Title: SAUSA300_2462, Putative NAD(P)H nitroreductase SAUSA300_2462 in Staphylococcus aureus

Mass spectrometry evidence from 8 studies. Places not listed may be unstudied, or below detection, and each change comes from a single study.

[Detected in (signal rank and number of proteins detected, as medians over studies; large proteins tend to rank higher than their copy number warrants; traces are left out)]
• cultured cells [#370 of 1400 (7 studies, 250 to 640)]

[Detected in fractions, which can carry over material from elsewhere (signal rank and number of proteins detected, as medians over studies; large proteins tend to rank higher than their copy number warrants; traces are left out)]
• cultured cells, culture medium [#400 of 1400 (1 study)]

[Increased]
• 6 µM L15 (5 h) vs DMSO [Staphylococcus aureus USA300 Lac (JE2) cells]: 2.3x (n=4)
• 16 h vs 3 h of growth [cells of Staphylococcus aureus USA300 LAC grown in TSB]: 2.5x (n=4)
• 16 h vs 3 h of growth [secreted proteins from Staphylococcus aureus USA300 LAC cultures grown in TSB]: 1.7x (n=4)
• growth on bovine serum vs growth on BHI [Staphylococcus aureus JE2 (MRSA) cultures grown on agar]: 2x (n=5)

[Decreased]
• Stk1 (pknB) disruption vs control sdrE disruption [Staphylococcus aureus USA300 JE2 transposon mutants grown overnight in Todd Hewitt broth]: 1.5x (n=4)
• 500 µM 2,2-dipyridyl (6 h) vs untreated [Staphylococcus aureus USA300 LAC wild-type cells grown in TSB]: 2.2x (n=3)

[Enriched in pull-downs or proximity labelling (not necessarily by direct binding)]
• PL10 probe enrichment vs DMSO [probe-labelled proteins enriched from live Staphylococcus aureus USA300 TnpdxS cells]: 2.3x (n=3)